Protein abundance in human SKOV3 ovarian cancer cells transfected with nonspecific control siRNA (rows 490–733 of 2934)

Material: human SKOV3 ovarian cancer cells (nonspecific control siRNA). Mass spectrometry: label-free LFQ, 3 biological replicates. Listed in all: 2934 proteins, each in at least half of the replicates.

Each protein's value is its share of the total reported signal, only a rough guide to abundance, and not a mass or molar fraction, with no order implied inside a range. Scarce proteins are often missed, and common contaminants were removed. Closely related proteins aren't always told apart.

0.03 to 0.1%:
AKR1A1; ALYREF; AP2A2; ARPC2; CA2; CAV1; CBX3; CLIC4; CMPK1; COPB2; COPG1; CPD; CRIP2; CTNND1; CTTN; DBI; DPP3; DYNC1LI2; ECI1; ECPAS; ERH; ERO1A; ETFB; FKBP1A; G3BP1; GATD3.
GLRX3; GMPS; GNG12; HNRNPA0; IPO7; ITGA3; LARS1; LETM1; MTHFD1; MYO18A; MYO1D; NAP1L4; PC; PCBP2; PCK2; RAD23B; RNPEP; RPL17; RPL5; RPL6; RPL8; RPS2; RPS24; RUVBL1; SEPTIN9; SLC25A24.
SOD2; SULT1A4/SULT1A3; UBE2N; UBQLN1; UGGT1; UQCRC1; VARS1; VAT1.

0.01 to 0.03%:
ACACA; ACSL3; AFG3L2; AIFM1; AIMP1; AKR1C1; API5; ARCN1; ARPC4.
BICD2; CACYBP; CALU; CAPZA2; CAST; CBX5; CCAR2; CDC37; CDC42.
CDC42BPB; CP; CPNE1; CPNE3; CSNK2A1/CSNK2A3; CYB5B; DCTN1; DCTN2; DDOST.
DDX5; DECR1; DLST; DPYSL3; DSTN; DYNLL1; EIF1/EIF1B; EIF3B; EIF3C/EIF3CL.
EIF4A3; EIF5; ERLIN2; ERP29; ETF1; FABP5; FAM120A; FARSA; FBL.
FKBP3; FLOT2; GALE; GDA; GDI1; GLG1; GLO1; GNAS; H1-10.
HKDC1; HLA-B; HMGA1; HNRNPH2; HP1BP3; HSD17B8; IDH2; IDH3A; IFI16.
IMPDH2; INF2; ITGAV; ITPR3; KIF13B; LAP3; LASP1; LMAN2; LRRC47.
LYPLA2; MAPK1; MAPRE1; ME2; MRPS7; MT-CO2; MTCH2; MTDH; MTPN.
MX1; MYO6; MYOF; NAA15; NAMPT; NDUFS3; NHP2; NME2; NOP56.
NOP58; NUCB1; NUDC; NUDT21; OTUB1; P4HA1; PARP4; PCBD1; PDCD6IP.
PGLS; PLCG2; PLOD1; PML; PPA2; PPIE; PPP2CA; PRRC2C; PSMA2.
PSMB3; PSMB4; PSMD12; PSMD14; PSMD6; PSMD7; PUF60; RAB11B/RAB11A; RAB2A.
RAB5C; RAC1; RANBP3; RARS1; RBM39; RBMX/RBMXL1; RCC2; RHOA; RHOF.
RPL13A/RPL13AP3; RPL14; RPL21; RPL23A; RPL9; RPS15A; RPS20; RSL1D1; RTN4.
RUVBL2; S100A13; SDHA; SEC13; SEC23A; SEC31A; SEPTIN7; SF3A1; SF3B2.
SLC7A5; SLK; SMC1A; SMS; SNRNP70; SNRPD3; SOD1; SRP54; SRRM2.
SRRT; STRAP; STX4; SUPT16H; SURF4; TAF15; TCEA1; THRAP3; TMED10.
TMEM205; TNKS1BP1; TNPO1; TOP1; TP53BP1; TPD52; TPM2; TRIM25; TSN.
U2AF2; UBA2; UBE2I; UFD1; UGP2; UPF1; UQCRC2; USO1; USP7.
VAPA; VPS26A; YARS2; YWHAG.